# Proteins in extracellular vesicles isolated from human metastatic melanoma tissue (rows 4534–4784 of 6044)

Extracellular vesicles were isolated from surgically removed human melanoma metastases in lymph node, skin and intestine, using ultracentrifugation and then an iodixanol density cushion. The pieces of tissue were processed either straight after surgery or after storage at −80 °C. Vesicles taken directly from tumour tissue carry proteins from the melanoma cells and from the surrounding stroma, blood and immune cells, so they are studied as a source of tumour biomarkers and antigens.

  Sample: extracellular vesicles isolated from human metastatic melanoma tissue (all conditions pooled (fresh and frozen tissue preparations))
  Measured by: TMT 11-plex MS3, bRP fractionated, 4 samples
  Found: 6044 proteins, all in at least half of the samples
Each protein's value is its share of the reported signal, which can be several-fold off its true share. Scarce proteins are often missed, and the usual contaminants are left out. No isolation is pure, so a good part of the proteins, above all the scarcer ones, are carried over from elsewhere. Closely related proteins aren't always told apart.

LRRC15 (Leucine-rich repeat-containing protein 15): 28 ppm, annotated in: cell membrane; DDX50 (ATP-dependent RNA helicase DDX50): 28 ppm, annotated in: nucleus and nucleolus; USP11 (Ubiquitin carboxyl-terminal hydrolase 11): 28 ppm, annotated in: nucleus and cytoplasm; DNAJC7 (DnaJ homolog subfamily C member 7): 28 ppm, annotated in: cytoplasm and nucleus; VPS33B (Vacuolar protein sorting-associated protein 33B): 28 ppm, annotated in: late endosome membrane and lysosome; USP19 (Ubiquitin carboxyl-terminal hydrolase 19): 28 ppm, annotated in: endoplasmic reticulum; SRP19 (Signal recognition particle 19 kDa protein): 28 ppm, annotated in: cytoplasm and nucleus; ST3GAL5 (Lactosylceramide alpha-2,3-sialyltransferase): 28 ppm, annotated in: Golgi; PSIP1 (PC4 and SFRS1-interacting protein): 28 ppm, annotated in: nucleus; ITM2B (Integral membrane protein 2B): 28 ppm, annotated in: Golgi and cell membrane; ISOC1 (Isochorismatase domain-containing protein 1): 28 ppm; STAM2 (Signal transducing adapter molecule 2): 28 ppm, annotated in: cytoplasm and early endosome membrane; WDR55 (WD repeat-containing protein 55): 28 ppm, annotated in: nucleus and nucleolus; DHX35 (Probable ATP-dependent RNA helicase DHX35): 28 ppm; CPSF6 (Cleavage and polyadenylation specificity factor subunit 6): 28 ppm, annotated in: nucleus and nucleoplasm; CAMK2G (Calcium/calmodulin-dependent protein kinase type II subunit gamma): 28 ppm, annotated in: sarcoplasmic reticulum membrane; COQ7 (NADPH-dependent 3-demethoxyubiquinone 3-hydroxylase, mitochondrial): 28 ppm, annotated in: mitochondrion and nucleus; SOD3 (Extracellular superoxide dismutase [Cu-Zn]): 28 ppm, annotated in: secreted and extracellular space; GLE1 (mRNA export factor GLE1): 28 ppm, annotated in: nucleus and cytoplasm; GMIP (GEM-interacting protein): 28 ppm; RAF1 (RAF proto-oncogene serine/threonine-protein kinase): 28 ppm, annotated in: cytoplasm and cell membrane; SAMD9L (Sterile alpha motif domain-containing protein 9-like): 28 ppm, annotated in: early endosome and mitochondrion; PLXNB3 (Plexin-B3): 28 ppm, annotated in: cell membrane; CDK5RAP1 (Mitochondrial tRNA methylthiotransferase CDK5RAP1): 28 ppm, annotated in: mitochondrion.
MAP3K6 (Mitogen-activated protein kinase kinase kinase 6): 28 ppm; MTR (Methionine synthase): 28 ppm, annotated in: cytoplasm; IFRD2 (Interferon-related developmental regulator 2): 28 ppm; DPH5 (Diphthine methyl ester synthase): 28 ppm; HLTF (Helicase-like transcription factor): 28 ppm, annotated in: cytoplasm and nucleus; LRRC8E (Volume-regulated anion channel subunit LRRC8E): 28 ppm, annotated in: cell membrane and endoplasmic reticulum; TPM3 (Tropomyosin alpha-3 chain): 28 ppm, annotated in: cytoplasm and cytoskeleton; WDR24 (GATOR2 complex protein WDR24): 27 ppm, annotated in: lysosome; RB1 (Retinoblastoma-associated protein): 27 ppm, annotated in: nucleus and cytoplasm; DPP9 (Dipeptidyl peptidase 9): 27 ppm, annotated in: cytoplasm and cytosol; ERH (Enhancer of rudimentary homolog): 27 ppm, annotated in: nucleus; IGHMBP2 (DNA-binding protein SMUBP-2): 27 ppm, annotated in: nucleus and cytoplasm; EIF3J (Eukaryotic translation initiation factor 3 subunit J): 27 ppm, annotated in: cytoplasm; POMT2 (Protein O-mannosyl-transferase 2): 27 ppm, annotated in: endoplasmic reticulum; WDR6 (tRNA (34-2'-O)-methyltransferase regulator WDR6): 27 ppm, annotated in: cytoplasm; BTN3A2 (Butyrophilin subfamily 3 member A2): 27 ppm, annotated in: cell membrane; IRAK4 (Interleukin-1 receptor-associated kinase 4): 27 ppm, annotated in: cytoplasm; LRRC58 (Leucine-rich repeat-containing protein 58): 27 ppm; TBC1D2 (TBC1 domain family member 2A): 27 ppm, annotated in: cytoplasm and cytoplasmic vesicle; DCUN1D3 (DCN1-like protein 3): 27 ppm, annotated in: cell membrane and cytoplasm; PTER (N-acetyltaurine hydrolase): 27 ppm, annotated in: cytoplasm and cytosol; ABHD14B (Putative protein-lysine deacylase ABHD14B): 27 ppm, annotated in: cytoplasm and nucleus; MPHOSPH10 (U3 small nucleolar ribonucleoprotein protein MPP10): 27 ppm, annotated in: nucleus and nucleolus; TMEM117 (Transmembrane protein 117): 27 ppm, annotated in: cell membrane.
IGLV1-47 (Immunoglobulin lambda variable 1-47): 27 ppm, annotated in: secreted and cell membrane; CHCHD6 (MICOS complex subunit MIC25): 27 ppm, annotated in: mitochondrion; TMPO (Lamina-associated polypeptide 2, isoform alpha): 27 ppm, annotated in: nucleus and chromosome; KIF13B (Kinesin-like protein KIF13B): 27 ppm, annotated in: cytoplasm and cytoskeleton; ZNF106 (Zinc finger protein 106): 27 ppm, annotated in: nucleus and nucleolus; ARG1 (Arginase-1): 27 ppm, annotated in: cytoplasm and cytoplasmic granule; GRAMD1A (Protein Aster-A): 27 ppm, annotated in: endoplasmic reticulum and cell membrane; RTL8A (Retrotransposon Gag-like protein 8A): 27 ppm; METAP1 (Methionine aminopeptidase 1): 27 ppm, annotated in: cytoplasm; HEATR3 (HEAT repeat-containing protein 3): 27 ppm; ECHDC3 (Enoyl-CoA hydratase domain-containing protein 3, mitochondrial): 27 ppm, annotated in: mitochondrion; CEP97 (Centrosomal protein of 97 kDa): 27 ppm, annotated in: cytoplasm and cytoskeleton; FBXO28 (F-box only protein 28): 27 ppm, annotated in: chromosome and centromere; CARS2 (Probable cysteine--tRNA ligase, mitochondrial): 27 ppm, annotated in: mitochondrion; NSMCE2 (E3 SUMO-protein ligase NSE2): 27 ppm, annotated in: nucleus and chromosome; AKT2 (RAC-beta serine/threonine-protein kinase): 27 ppm, annotated in: cytoplasm and nucleus; LAMTOR2 (Ragulator complex protein LAMTOR2): 27 ppm, annotated in: late endosome membrane and lysosome; WDR37 (WD repeat-containing protein 37): 27 ppm, annotated in: cytoplasm and nucleus; CLINT1 (Clathrin interactor 1): 27 ppm, annotated in: cytoplasm and perinuclear region; POLR3F (DNA-directed RNA polymerase III subunit RPC6): 27 ppm, annotated in: nucleus; APOBEC3F (DNA dC->dU-editing enzyme APOBEC-3F): 27 ppm, annotated in: cytoplasm and p-body; TWF1 (Twinfilin-1): 27 ppm, annotated in: cytoplasm and cytoskeleton; PTMA (Prothymosin alpha): 27 ppm, annotated in: nucleus; PAM16 (Mitochondrial import inner membrane translocase subunit TIM16): 27 ppm, annotated in: mitochondrion.
ARMC5 (Armadillo repeat-containing protein 5): 27 ppm, annotated in: nucleus and chromosome; FBXO22 (F-box only protein 22): 27 ppm, annotated in: cytoplasm and nucleus; SDC1 (Syndecan-1): 27 ppm, annotated in: membrane and secreted; MAP2K4 (Dual specificity mitogen-activated protein kinase kinase 4): 26 ppm, annotated in: cytoplasm and nucleus; CTBP2 (C-terminal-binding protein 2): 26 ppm, annotated in: nucleus and synapse; LZTS1 (Leucine zipper putative tumor suppressor 1): 26 ppm, annotated in: cytoplasm and cell membrane; TMC8 (Transmembrane channel-like protein 8): 26 ppm, annotated in: endoplasmic reticulum and Golgi; ASH2L (Set1/Ash2 histone methyltransferase complex subunit ASH2): 26 ppm, annotated in: nucleus; SLC25A44 (Solute carrier family 25 member 44): 26 ppm, annotated in: mitochondrion; G3BP2 (Ras GTPase-activating protein-binding protein 2): 26 ppm, annotated in: cytoplasm and stress granule; TRAF7 (E3 ubiquitin-protein ligase TRAF7): 26 ppm, annotated in: cytoplasmic vesicle and cytoplasm; KCTD10 (BTB/POZ domain-containing adapter for CUL3-mediated RhoA degradation protein 3): 26 ppm, annotated in: nucleus; PARN (Poly(A)-specific ribonuclease PARN): 26 ppm, annotated in: nucleus and cytoplasm; SFT2D2 (Vesicle transport protein SFT2B): 26 ppm, annotated in: membrane; BABAM2 (BRISC and BRCA1-A complex member 2): 26 ppm, annotated in: cytoplasm and nucleus; ABT1 (Activator of basal transcription 1): 26 ppm, annotated in: nucleus and nucleolus; ZFYVE1 (Zinc finger FYVE domain-containing protein 1): 26 ppm, annotated in: Golgi and endoplasmic reticulum; SMYD5 (Protein-lysine N-trimethyltransferase SMYD5): 26 ppm, annotated in: cytoplasm; IGFBP3 (Insulin-like growth factor-binding protein 3): 26 ppm, annotated in: secreted and nucleus; PRKACA (cAMP-dependent protein kinase catalytic subunit alpha): 26 ppm, annotated in: cytoplasm and cell membrane; TAB1 (TGF-beta-activated kinase 1 and MAP3K7-binding protein 1): 26 ppm, annotated in: cytoplasm and cytosol; SH3TC1 (SH3 domain and tetratricopeptide repeat-containing protein 1): 26 ppm; MYD88 (Myeloid differentiation primary response protein MyD88): 26 ppm, annotated in: cytoplasm and nucleus; SEC16A (Protein transport protein Sec16A): 26 ppm, annotated in: endoplasmic reticulum and Golgi.
AP5Z1 (AP-5 complex subunit zeta-1): 26 ppm, annotated in: cytoplasm and nucleus; TIMELESS (Protein timeless homolog): 26 ppm, annotated in: nucleus and chromosome; CTDSP1 (Carboxy-terminal domain RNA polymerase II polypeptide A small phosphatase 1): 26 ppm, annotated in: nucleus; LUC7L3 (Luc7-like protein 3): 26 ppm, annotated in: nucleus; SAC3D1 (SAC3 domain-containing protein 1): 26 ppm, annotated in: cytoplasm and cytoskeleton; EML3 (Echinoderm microtubule-associated protein-like 3): 26 ppm, annotated in: cytoplasm and cytoskeleton; PFDN1 (Prefoldin subunit 1): 26 ppm; ZMYND8 (MYND-type zinc finger-containing chromatin reader ZMYND8): 26 ppm, annotated in: nucleus and chromosome; NDUFB1 (NADH dehydrogenase [ubiquinone] 1 beta subcomplex subunit 1): 26 ppm, annotated in: mitochondrion; IMP3 (U3 small nucleolar ribonucleoprotein protein IMP3): 26 ppm, annotated in: nucleus and nucleolus; SLC6A8 (Sodium- and chloride-dependent creatine transporter 1): 26 ppm, annotated in: cell membrane and apical cell membrane; PDCL3 (Phosducin-like protein 3): 26 ppm, annotated in: cytoplasm and perinuclear region; RBM8A (RNA-binding protein 8A): 26 ppm, annotated in: nucleus and cytoplasm; CUX1 (Protein CASP): 26 ppm, annotated in: Golgi; CD83 (CD83 antigen): 26 ppm, annotated in: membrane; PGS1 (CDP-diacylglycerol--glycerol-3-phosphate 3-phosphatidyltransferase, mitochondrial): 26 ppm, annotated in: mitochondrion; WDR82 (WD repeat-containing protein 82): 26 ppm, annotated in: nucleus and chromosome; IGHV3-30 (Immunoglobulin heavy variable 3-30): 26 ppm, annotated in: secreted and cell membrane; PAPOLA (Poly(A) polymerase alpha): 25 ppm, annotated in: cytoplasm and nucleus; PPID (Peptidyl-prolyl cis-trans isomerase D): 25 ppm, annotated in: cytoplasm and nucleus; SLC26A6 (Solute carrier family 26 member 6): 25 ppm, annotated in: cell membrane and apical cell membrane; EDF1 (Endothelial differentiation-related factor 1): 25 ppm, annotated in: cytoplasm and nucleus; MTA1 (Metastasis-associated protein MTA1): 25 ppm, annotated in: nucleus and cytoplasm; PHLDA2 (Pleckstrin homology-like domain family A member 2): 25 ppm, annotated in: cytoplasm and membrane.
TACO1 (Translational activator of cytochrome c oxidase 1): 25 ppm, annotated in: mitochondrion; HMGCR (3-hydroxy-3-methylglutaryl-coenzyme A reductase): 25 ppm, annotated in: endoplasmic reticulum and peroxisome; NDUFAF6 (NADH dehydrogenase (ubiquinone) complex I, assembly factor 6): 25 ppm, annotated in: mitochondrion and cytoplasm; TOM1L2 (TOM1-like protein 2): 25 ppm; TGIF2LX (Homeobox protein TGIF2LX): 25 ppm, annotated in: nucleus; MBNL1 (Muscleblind-like protein 1): 25 ppm, annotated in: nucleus and cytoplasm; POLD1 (DNA polymerase delta catalytic subunit): 25 ppm, annotated in: nucleus; GSTM4 (Glutathione S-transferase Mu 4): 25 ppm, annotated in: cytoplasm; MYL9 (Myosin regulatory light polypeptide 9): 25 ppm, annotated in: cytoplasm and cytoskeleton; ANO8 (Anoctamin-8): 25 ppm, annotated in: cell membrane; TMEM248 (Transmembrane protein 248): 25 ppm, annotated in: membrane; DMXL2 (DmX-like protein 2): 25 ppm, annotated in: cytoplasmic vesicle and secretory vesicle; CCDC50 (Coiled-coil domain-containing protein 50): 25 ppm, annotated in: cytoplasm; PPP2R5B (Serine/threonine-protein phosphatase 2A 56 kDa regulatory subunit beta isoform): 25 ppm, annotated in: cytoplasm; NDUFAF5 (Arginine-hydroxylase NDUFAF5, mitochondrial): 25 ppm, annotated in: mitochondrion; SMN1 (Survival motor neuron protein): 25 ppm, annotated in: nucleus and gem; ZMYM2 (Zinc finger MYM-type protein 2): 25 ppm, annotated in: nucleus; SRRM1 (Serine/arginine repetitive matrix protein 1): 25 ppm, annotated in: nucleus; UQCC2 (Ubiquinol-cytochrome c reductase complex assembly factor 2): 25 ppm, annotated in: mitochondrion; MAP2K3 (Dual specificity mitogen-activated protein kinase kinase 3): 25 ppm; HDHD3 (Haloacid dehalogenase-like hydrolase domain-containing protein 3): 25 ppm; LILRB5 (Leukocyte immunoglobulin-like receptor subfamily B member 5): 25 ppm, annotated in: membrane; STK3 (Serine/threonine-protein kinase 3): 25 ppm, annotated in: cytoplasm and nucleus; TEX2 (Testis-expressed protein 2): 25 ppm, annotated in: endoplasmic reticulum and nucleus.
GDF15 (Growth/differentiation factor 15): 25 ppm, annotated in: secreted; CNNM4 (Metal transporter CNNM4): 25 ppm, annotated in: cell membrane; PIGH (Phosphatidylinositol N-acetylglucosaminyltransferase subunit H): 25 ppm, annotated in: cytoplasm; SFRP1 (Secreted frizzled-related protein 1): 25 ppm, annotated in: secreted; STAG2 (Cohesin subunit SA-2): 25 ppm, annotated in: nucleus and chromosome; LIN7A (Protein lin-7 homolog A): 25 ppm, annotated in: cell membrane and basolateral cell membrane; LPCAT4 (Lysophospholipid acyltransferase LPCAT4): 25 ppm, annotated in: endoplasmic reticulum; MICALL1 (MICAL-like protein 1): 25 ppm, annotated in: recycling endosome membrane and late endosome membrane; NRAS (GTPase NRas): 25 ppm, annotated in: cell membrane and Golgi; EIF2B2 (Translation initiation factor eIF2B subunit beta): 25 ppm, annotated in: cytoplasm and cytosol; TJAP1 (Tight junction-associated protein 1): 25 ppm, annotated in: Golgi and cell junction; MRM2 (rRNA methyltransferase 2, mitochondrial): 25 ppm, annotated in: mitochondrion; FAM234B (Protein FAM234B): 25 ppm, annotated in: membrane and Golgi; MTMR1 (Phosphatidylinositol-3-phosphate phosphatase MTMR1): 24 ppm, annotated in: cell membrane and cytoplasm; GOPC (Golgi-associated PDZ and coiled-coil motif-containing protein): 24 ppm, annotated in: cytoplasm and Golgi; MTHFD2 (Bifunctional methylenetetrahydrofolate dehydrogenase/cyclohydrolase, mitochondrial): 24 ppm, annotated in: mitochondrion; TOE1 (Target of EGR1 protein 1): 24 ppm, annotated in: nucleus and nucleolus; SBF2 (Myotubularin-related protein 13): 24 ppm, annotated in: cytoplasm and perinuclear region; MFSD14B (Hippocampus abundant transcript-like protein 1): 24 ppm, annotated in: membrane; AURKA (Aurora kinase A): 24 ppm, annotated in: cytoplasm and cytoskeleton; IAH1 (Isoamyl acetate-hydrolyzing esterase 1 homolog): 24 ppm; RAB33A (Ras-related protein Rab-33A): 24 ppm, annotated in: cell membrane; YIF1B (Protein YIF1B): 24 ppm, annotated in: endoplasmic reticulum and Golgi; APPL1 (DCC-interacting protein 13-alpha): 24 ppm, annotated in: early endosome membrane and nucleus.
KBTBD2 (Kelch repeat and BTB domain-containing protein 2): 24 ppm; TSC1 (Hamartin): 24 ppm, annotated in: lysosome and cytoplasm; CWC22 (Pre-mRNA-splicing factor CWC22 homolog): 24 ppm, annotated in: nucleus; SFXN4 (Sideroflexin-4): 24 ppm, annotated in: mitochondrion; CHMP7 (Charged multivesicular body protein 7): 24 ppm, annotated in: cytoplasm and nucleus; HCK (Tyrosine-protein kinase HCK): 24 ppm, annotated in: lysosome and membrane; SLTM (SAFB-like transcription modulator): 24 ppm, annotated in: nucleus; PLAU (Urokinase-type plasminogen activator): 24 ppm, annotated in: secreted; ACTR1B (Beta-centractin): 24 ppm, annotated in: cytoplasm and cytoskeleton; KPNA6 (Importin subunit alpha-7): 24 ppm; MAPK9 (Mitogen-activated protein kinase 9): 24 ppm, annotated in: cytoplasm and nucleus; SEPTIN5 (Septin-5): 24 ppm, annotated in: cytoplasm and cytoskeleton; PARVA (Alpha-parvin): 24 ppm, annotated in: cell junction and focal adhesion; ABCC2 (ATP-binding cassette sub-family C member 2): 24 ppm, annotated in: apical cell membrane; WASHC3 (WASH complex subunit 3): 24 ppm, annotated in: early endosome; MPG (DNA-3-methyladenine glycosylase): 24 ppm, annotated in: cytoplasm and mitochondrion; NDUFAF1 (Complex I intermediate-associated protein 30, mitochondrial): 24 ppm, annotated in: mitochondrion; FAM50A (Protein FAM50A): 24 ppm, annotated in: nucleus; PCDHGC3 (Protocadherin gamma-C3): 24 ppm, annotated in: cell membrane; MAP3K4 (Mitogen-activated protein kinase kinase kinase 4): 24 ppm, annotated in: cytoplasm and perinuclear region; RNF114 (E3 ubiquitin-protein ligase RNF114): 24 ppm, annotated in: cytoplasm and nucleus; RTKN (Rhotekin): 24 ppm; MRPL10 (Large ribosomal subunit protein uL10m): 24 ppm, annotated in: mitochondrion; SART1 (U4/U6.U5 tri-snRNP-associated protein 1): 24 ppm, annotated in: nucleus.
TCERG1 (Transcription elongation regulator 1): 24 ppm, annotated in: nucleus; BTBD2 (BTB/POZ domain-containing protein 2): 24 ppm, annotated in: cytoplasm; RHOQ (Rho-related GTP-binding protein RhoQ): 24 ppm, annotated in: cytoplasm and cell membrane; NIPA1 (Magnesium transporter NIPA1): 24 ppm, annotated in: cell membrane and early endosome; UBA5 (Ubiquitin-like modifier-activating enzyme 5): 24 ppm, annotated in: cytoplasm and nucleus; SNX29 (Sorting nexin-29): 24 ppm; FCSK (L-fucose kinase): 24 ppm; PRRC2A (Protein PRRC2A): 24 ppm, annotated in: cytoplasm and nucleus; IFT56 (Intraflagellar transport protein 56): 24 ppm, annotated in: cell projection and cilium; TUBGCP5 (Gamma-tubulin complex component 5): 24 ppm, annotated in: cytoplasm and cytoskeleton; EDC3 (Enhancer of mRNA-decapping protein 3): 24 ppm, annotated in: cytoplasm and p-body; WWP2 (NEDD4-like E3 ubiquitin-protein ligase WWP2): 24 ppm, annotated in: nucleus; PDZRN3 (E3 ubiquitin-protein ligase PDZRN3): 24 ppm, annotated in: synapse and cytoplasm; GXYLT1 (Glucoside xylosyltransferase 1): 24 ppm, annotated in: membrane; CHORDC1 (Cysteine and histidine-rich domain-containing protein 1): 24 ppm; RPS6KB2 (Ribosomal protein S6 kinase beta-2): 24 ppm, annotated in: cytoplasm and nucleus; PIP4P2 (Type 2 phosphatidylinositol 4,5-bisphosphate 4-phosphatase): 24 ppm, annotated in: late endosome membrane and lysosome; NDUFB5 (NADH dehydrogenase [ubiquinone] 1 beta subcomplex subunit 5, mitochondrial): 24 ppm, annotated in: mitochondrion; WBP11 (WW domain-binding protein 11): 24 ppm, annotated in: nucleus and cytoplasm; UVRAG (UV radiation resistance-associated gene protein): 23 ppm, annotated in: late endosome and lysosome; MRPL55 (Large ribosomal subunit protein mL55): 23 ppm, annotated in: mitochondrion; INO80 (Chromatin-remodeling ATPase INO80): 23 ppm, annotated in: cytoplasm and nucleus; C15orf40 (UPF0235 protein C15orf40): 23 ppm; PAXBP1 (PAX3- and PAX7-binding protein 1): 23 ppm, annotated in: nucleus.
LYVE1 (Lymphatic vessel endothelial hyaluronic acid receptor 1): 23 ppm, annotated in: cell membrane; EPM2A (Laforin): 23 ppm, annotated in: cytoplasm and endoplasmic reticulum; NFX1 (Transcriptional repressor NF-X1): 23 ppm, annotated in: nucleus; NRBP1 (Nuclear receptor-binding protein): 23 ppm, annotated in: cytoplasm and cell cortex; COPS6 (COP9 signalosome complex subunit 6): 23 ppm, annotated in: nucleus and cytoplasm; CDK16 (Cyclin-dependent kinase 16): 23 ppm, annotated in: cytoplasm and cytoplasmic vesicle; SLC25A17 (Peroxisomal membrane protein PMP34): 23 ppm, annotated in: cytoplasm and peroxisome; S1PR2 (Sphingosine 1-phosphate receptor 2): 23 ppm, annotated in: cell membrane; YRDC (Threonylcarbamoyl-AMP synthase): 23 ppm, annotated in: cytoplasm and mitochondrion; MAGED1 (Melanoma-associated antigen D1): 23 ppm, annotated in: cytoplasm and cell membrane; STX17 (Syntaxin-17): 23 ppm, annotated in: endoplasmic reticulum and smooth endoplasmic reticulum membrane; ADK (Adenosine kinase): 23 ppm, annotated in: nucleus and cytoplasm; PHAF1 (Phagosome assembly factor 1): 23 ppm, annotated in: cytoplasm and preautophagosomal structure; CFP (Properdin): 23 ppm, annotated in: secreted; OPTN (Optineurin): 23 ppm, annotated in: cytoplasm and perinuclear region; MOB3A (MOB kinase activator 3A): 23 ppm; PLBD1 (Phospholipase B-like 1): 23 ppm, annotated in: lysosome; EDNRB (Endothelin receptor type B): 23 ppm, annotated in: cell membrane; TXNIP (Thioredoxin-interacting protein): 23 ppm, annotated in: cytoplasm and nucleus; CHPT1 (Cholinephosphotransferase 1): 23 ppm, annotated in: Golgi; CASP8 (Caspase-8): 23 ppm, annotated in: cytoplasm and nucleus; ARHGAP12 (Rho GTPase-activating protein 12): 23 ppm; DHX40 (Probable ATP-dependent RNA helicase DHX40): 23 ppm; DNPH1 (5-hydroxymethyl-dUMP N-hydrolase): 23 ppm, annotated in: cytoplasm and nucleus.
PCBP3 (Poly(rC)-binding protein 3): 23 ppm, annotated in: cytoplasm; COPE (Coatomer subunit epsilon): 23 ppm, annotated in: cytoplasm and Golgi; KCTD21 (BTB/POZ domain-containing protein KCTD21): 23 ppm; FHIT (Bis(5'-adenosyl)-triphosphatase): 23 ppm, annotated in: cytoplasm and mitochondrion; FBXO7 (F-box only protein 7): 23 ppm, annotated in: cytoplasm and nucleus; DDI2 (Protein DDI1 homolog 2): 23 ppm, annotated in: cytoplasm and cytosol; RBM5 (RNA-binding protein 5): 23 ppm, annotated in: nucleus; COX6B1 (Cytochrome c oxidase subunit 6B1): 23 ppm, annotated in: mitochondrion; OSBPL9 (Oxysterol-binding protein-related protein 9): 23 ppm, annotated in: late endosome membrane and Golgi; DIS3L2 (DIS3-like exonuclease 2): 23 ppm, annotated in: cytoplasm and p-body; TAF15 (TATA-binding protein-associated factor 2N): 23 ppm, annotated in: nucleus and cytoplasm.